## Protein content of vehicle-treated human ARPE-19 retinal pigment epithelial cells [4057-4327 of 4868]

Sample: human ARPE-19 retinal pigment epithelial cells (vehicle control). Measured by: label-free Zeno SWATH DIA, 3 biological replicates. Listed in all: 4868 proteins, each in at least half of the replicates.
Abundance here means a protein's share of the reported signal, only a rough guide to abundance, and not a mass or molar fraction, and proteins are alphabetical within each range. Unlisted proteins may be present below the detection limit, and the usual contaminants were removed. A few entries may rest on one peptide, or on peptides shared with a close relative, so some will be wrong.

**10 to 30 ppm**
ABCB8 Mitochondrial potassium channel ATP-binding subunit
ACBD6 Acyl-CoA-binding domain-containing protein 6
AGO4 Protein argonaute-4
ALG2 Alpha-1,3/1,6-mannosyltransferase ALG2
ANKRD52 Serine/threonine-protein phosphatase 6 regulatory ankyrin repeat subunit C
ARAP3 Arf-GAP with Rho-GAP domain, ANK repeat and PH domain-containing protein 3
ARID1B AT-rich interactive domain-containing protein 1B
ARMC6 Armadillo repeat-containing protein 6
ATG4B Cysteine protease ATG4B
ATP6AP2 Renin receptor
ATXN3 Ataxin-3
B3GALT6 Beta-1,3-galactosyltransferase 6
B3GAT3 Galactosylgalactosylxylosylprotein 3-beta-glucuronosyltransferase 3
BAK1 Bcl-2 homologous antagonist/killer
BCAP29 B-cell receptor-associated protein 29
BLOC1S3 Biogenesis of lysosome-related organelles complex 1 subunit 3
BRAT1 Integrator complex assembly factor BRAT1
BSDC1 BSD domain-containing protein 1
BTAF1 TATA-binding protein-associated factor 172
C2orf49 Ashwin
C8orf33 UPF0488 protein C8orf33
CA9 Carbonic anhydrase 9
CASP7 Caspase-7
CDC40 Pre-mRNA-processing factor 17
CHPF Chondroitin sulfate synthase 2
CKLF Chemokine-like factor
COG8 Conserved oligomeric Golgi complex subunit 8
CREB1 Cyclic AMP-responsive element-binding protein 1
CTDNEP1 CTD nuclear envelope phosphatase 1
CYP20A1 Cytochrome P450 20A1
DCAKD Dephospho-CoA kinase domain-containing protein
DESI1 Desumoylating isopeptidase 1
DHX16 Pre-mRNA-splicing factor ATP-dependent RNA helicase DHX16
DHX37 Probable ATP-dependent RNA helicase DHX37
DHX57 Putative ATP-dependent RNA helicase DHX57
DIAPH2 Protein diaphanous homolog 2
DTNA Dystrobrevin alpha
EFR3A Protein EFR3 homolog A
EIF2D Eukaryotic translation initiation factor 2D
ELP6 Elongator complex protein 6
EMC4 ER membrane protein complex subunit 4
ERBIN Erbin
ERCC6 DNA excision repair protein ERCC-6
ERCC6L DNA excision repair protein ERCC-6-like
F8A1 40-kDa huntingtin-associated protein
FAM120C Constitutive coactivator of PPAR-gamma-like protein 2
FBXL20 F-box/LRR-repeat protein 20
FBXO30 F-box only protein 30
FOXRED1 FAD-dependent oxidoreductase domain-containing protein 1
FRG1 Protein FRG1
GCC1 GRIP and coiled-coil domain-containing protein 1
GGA2 ADP-ribosylation factor-binding protein GGA2
GLRX5 Glutaredoxin-related protein 5, mitochondrial
GOLGA5 Golgin subfamily A member 5
GOLM1 Golgi membrane protein 1
GOLM2 Protein GOLM2
GOLPH3 Golgi phosphoprotein 3
GOLPH3L Golgi phosphoprotein 3-like
GORASP1 Golgi reassembly-stacking protein 1
GPD1L Glycerol-3-phosphate dehydrogenase 1-like protein
GTF2H2C General transcription factor IIH subunit 2-like protein
GTF3C2 General transcription factor 3C polypeptide 2
GULP1 PTB domain-containing engulfment adapter protein 1
HAUS1 HAUS augmin-like complex subunit 1
HAUS5 HAUS augmin-like complex subunit 5
HEMK2 Methyltransferase HEMK2
HSD17B8 (3R)-3-hydroxyacyl-CoA dehydrogenase
HSDL1 Inactive hydroxysteroid dehydrogenase-like protein 1
HSPA14 Heat shock 70 kDa protein 14
HYCC1 Hyccin
IFITM3 Interferon-induced transmembrane protein 3
INTS4 Integrator complex subunit 4
INTS7 Integrator complex subunit 7
IRAK1 Interleukin-1 receptor-associated kinase 1
ISY1 Pre-mRNA-splicing factor ISY1 homolog
ITPRID2 Protein ITPRID2
KBTBD2 Kelch repeat and BTB domain-containing protein 2
KCTD9 BTB/POZ domain-containing protein KCTD9
KDM2A Lysine-specific demethylase 2A
KIF11 Kinesin-like protein KIF11
KIF3B Kinesin-like protein KIF3B
LIMK2 LIM domain kinase 2
LUC7L Putative RNA-binding protein Luc7-like 1
MALT1 Mucosa-associated lymphoid tissue lymphoma translocation protein 1
MAX Protein max
MDP1 Magnesium-dependent phosphatase 1
MED14 Mediator of RNA polymerase II transcription subunit 14
MED20 Mediator of RNA polymerase II transcription subunit 20
MEPCE 7SK snRNA methylphosphate capping enzyme
MFSD1 Lysosomal dipeptide transporter MFSD1
MITF Microphthalmia-associated transcription factor
MOCS2 Molybdopterin synthase sulfur carrier subunit
MRPL34 Large ribosomal subunit protein bL34m
MRPS12 Small ribosomal subunit protein uS12m
MRPS21 Small ribosomal subunit protein bS21m
MRRF Ribosome-recycling factor, mitochondrial
MT2A Metallothionein-2
MTA1 Metastasis-associated protein MTA1
MTIF2 Translation initiation factor IF-2, mitochondrial
MTMR14 Phosphatidylinositol-3,5-bisphosphate 3-phosphatase MTMR14
MTMR6 Phosphatidylinositol-3,5-bisphosphate 3-phosphatase MTMR6
MTPAP Poly(A) RNA polymerase, mitochondrial
MTSS2 Protein MTSS 2
MTX1 Metaxin-1
MVB12A Multivesicular body subunit 12A
MYO5A Unconventional myosin-Va
NAA30 N-alpha-acetyltransferase 30
NAXD ATP-dependent (S)-NAD(P)H-hydrate dehydratase
NELFA Negative elongation factor A
NFRKB Nuclear factor related to kappa-B-binding protein
NHERF2 Na(+)/H(+) exchange regulatory cofactor NHE-RF2
NKRF NF-kappa-B-repressing factor
NLRX1 NLR family member X1
NMRAL1 NmrA-like family domain-containing protein 1
NOTCH2 Neurogenic locus notch homolog protein 2
NRBP2 Nuclear receptor-binding protein 2
NT5C3B 7-methylguanosine phosphate-specific 5'-nucleotidase
ORC5 Origin recognition complex subunit 5
OS9 Protein OS-9
PALMD Palmdelphin
PAWR PRKC apoptosis WT1 regulator protein
PCCA Propionyl-CoA carboxylase alpha chain, mitochondrial
PCM1 Pericentriolar material 1 protein
PDE6D Retinal rod rhodopsin-sensitive cGMP 3',5'-cyclic phosphodiesterase subunit delta
PFN3 Profilin-3
PHACTR4 Phosphatase and actin regulator 4
PHC2 Polyhomeotic-like protein 2
PIK3R4 Phosphoinositide 3-kinase regulatory subunit 4
PLEKHO2 Pleckstrin homology domain-containing family O member 2
PNO1 RNA-binding protein PNO1
POLR3A DNA-directed RNA polymerase III subunit RPC1
PPIL4 Peptidyl-prolyl cis-trans isomerase-like 4
PPP1R12C Protein phosphatase 1 regulatory subunit 12C
PPP4R3B Serine/threonine-protein phosphatase 4 regulatory subunit 3B
PRKD2 Serine/threonine-protein kinase D2
PTPRK Receptor-type tyrosine-protein phosphatase kappa
RAB11FIP5 Rab11 family-interacting protein 5
RABEP2 Rab GTPase-binding effector protein 2
RABGAP1L Rab GTPase-activating protein 1-like
RABGEF1 Rab5 GDP/GTP exchange factor
RB1 Retinoblastoma-associated protein
RBCK1 RanBP-type and C3HC4-type zinc finger-containing protein 1
RBFOX2 RNA binding protein fox-1 homolog 2
RBKS Ribokinase
RBM26 RNA-binding protein 26
RBM47 RNA-binding protein 47
RCOR1 REST corepressor 1
RELCH RAB11-binding protein RELCH
RIN1 Ras and Rab interactor 1
RING1 E3 ubiquitin-protein ligase RING1
RIPOR1 Rho family-interacting cell polarization regulator 1
RPRD2 Regulation of nuclear pre-mRNA domain-containing protein 2
RPS6KB1 Ribosomal protein S6 kinase beta-1
SBF2 Myotubularin-related protein 13
SCAF4 SR-related and CTD-associated factor 4
SCFD2 Sec1 family domain-containing protein 2
SDR39U1 Epimerase family protein SDR39U1
SEC22A Vesicle-trafficking protein SEC22a
SH3PXD2B SH3 and PX domain-containing protein 2B
SLC11A2 Natural resistance-associated macrophage protein 2
SLC44A1 Choline transporter-like protein 1
SMG9 Nonsense-mediated mRNA decay factor SMG9
SNCA Alpha-synuclein
SNCB Beta-synuclein
SNX17 Sorting nexin-17
SPIN1 Spindlin-1
STRN4 Striatin-4
STX18 Syntaxin-18
STX2 Syntaxin-2
STX8 Syntaxin-8
SUPV3L1 ATP-dependent RNA helicase SUPV3L1, mitochondrial
TACC1 Transforming acidic coiled-coil-containing protein 1
TCEAL2 Transcription elongation factor A protein-like 2
TGFBRAP1 Transforming growth factor-beta receptor-associated protein 1
TIMM21 Mitochondrial import inner membrane translocase subunit Tim21
TMEM181 Transmembrane protein 181
TPX2 Targeting protein for Xklp2
TRIM26 Tripartite motif-containing protein 26
TRIM33 E3 ubiquitin-protein ligase TRIM33
TRIR Telomerase RNA component interacting RNase
TRMT1 tRNA (guanine(26)-N(2))-dimethyltransferase
TRUB1 Pseudouridylate synthase TRUB1
TTC28 Tetratricopeptide repeat protein 28
UBAC2 Ubiquitin-associated domain-containing protein 2
UBE2C Ubiquitin-conjugating enzyme E2 C
UBE2L6 Ubiquitin/ISG15-conjugating enzyme E2 L6
UBE2Q1 Ubiquitin-conjugating enzyme E2 Q1
UBR2 E3 ubiquitin-protein ligase UBR2
UQCRH Cytochrome b-c1 complex subunit 6, mitochondrial
UTP3 Something about silencing protein 10
VPS50 Syndetin
WASF1 Actin-binding protein WASF1
WASHC2C WASH complex subunit 2C
WDHD1 WD repeat and HMG-box DNA-binding protein 1
WDR37 WD repeat-containing protein 37
WDR7 WD repeat-containing protein 7
WIPF1 WAS/WASL-interacting protein family member 1
XPC DNA repair protein complementing XP-C cells
ZC3HC1 Zinc finger C3HC-type protein 1
ZDHHC7 Palmitoyltransferase ZDHHC7
ZFYVE1 Zinc finger FYVE domain-containing protein 1

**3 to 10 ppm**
ACSL5 Long-chain-fatty-acid--CoA ligase 5
AK6 Adenylate kinase isoenzyme 6
ANAPC5 Anaphase-promoting complex subunit 5
ANKRD28 Serine/threonine-protein phosphatase 6 regulatory ankyrin repeat subunit A
ATG9A Autophagy-related protein 9A
ATPAF2 ATP synthase mitochondrial F1 complex assembly factor 2
BLOC1S4 Biogenesis of lysosome-related organelles complex 1 subunit 4
BRD2 Bromodomain-containing protein 2
CASTOR2 Cytosolic arginine sensor for mTORC1 subunit 2
CCDC90B Coiled-coil domain-containing protein 90B, mitochondrial
CCNB1 G2/mitotic-specific cyclin-B1
CENPC Centromere protein C
CPSF4 Cleavage and polyadenylation specificity factor subunit 4
CREBBP CREB-binding protein
CWC27 Spliceosome-associated protein CWC27 homolog
CYSTM1 Cysteine-rich and transmembrane domain-containing protein 1
DDA1 DET1- and DDB1-associated protein 1
DNAJB12 DnaJ homolog subfamily B member 12
DOCK8 Dedicator of cytokinesis protein 8
FER Tyrosine-protein kinase Fer
FLAD1 FAD synthase
GALNT13 Polypeptide N-acetylgalactosaminyltransferase 13
GOLGA7 Golgin subfamily A member 7
GOLIM4 Golgi integral membrane protein 4
HAUS4 HAUS augmin-like complex subunit 4
HGH1 Protein HGH1 homolog
HLTF Helicase-like transcription factor
HOMER3 Homer protein homolog 3
HSD17B7 3-keto-steroid reductase/17-beta-hydroxysteroid dehydrogenase 7
KRI1 Protein KRI1 homolog
LAMA5 Laminin subunit alpha-5
MAPRE2 Microtubule-associated protein RP/EB family member 2
MEN1 Menin
MIEF1 Mitochondrial ribosome and complex I assembly factor AltMIEF1
MRPS11 Small ribosomal subunit protein uS11m
MZT2B Mitotic-spindle organizing protein 2B
NDUFAF3 NADH dehydrogenase [ubiquinone] 1 alpha subcomplex assembly factor 3
NDUFAF4 NADH dehydrogenase [ubiquinone] 1 alpha subcomplex assembly factor 4
NECTIN3 Nectin-3
NOP10 H/ACA ribonucleoprotein complex subunit 3
NQO2 Ribosyldihydronicotinamide dehydrogenase [quinone]
NRBF2 Nuclear receptor-binding factor 2
OGFOD3 2-oxoglutarate and iron-dependent oxygenase domain-containing protein 3
PPP2R5C Serine/threonine-protein phosphatase 2A 56 kDa regulatory subunit gamma isoform
PPP6R2 Serine/threonine-protein phosphatase 6 regulatory subunit 2
RABEP1 Rab GTPase-binding effector protein 1
RACGAP1 Rac GTPase-activating protein 1
RANBP9 Ran-binding protein 9
RAP2B Ras-related protein Rap-2b
RNF25 E3 ubiquitin-protein ligase RNF25
RSF1 Remodeling and spacing factor 1
SLC35A3 UDP-N-acetylglucosamine transporter
SLC9A6 Sodium/hydrogen exchanger 6
SMARCD1 SWI/SNF-related matrix-associated actin-dependent regulator of chromatin subfamily D member 1
SMG1 Serine/threonine-protein kinase SMG1
STAT5A Signal transducer and activator of transcription 5A
TANC1 Protein TANC1
TAOK1 Serine/threonine-protein kinase TAO1
TIMP3 Metalloproteinase inhibitor 3
TRAPPC10 Trafficking protein particle complex subunit 10
TRAPPC8 Trafficking protein particle complex subunit 8
TRAPPC9 Trafficking protein particle complex subunit 9
TTL Tubulin--tyrosine ligase
VPS37A Vacuolar protein sorting-associated protein 37A
WDR54 WD repeat-containing protein 54
WDR75 WD repeat-containing protein 75
WIPF2 WAS/WASL-interacting protein family member 2
YEATS4 YEATS domain-containing protein 4
ZFAND6 AN1-type zinc finger protein 6
ZNF148 Zinc finger protein 148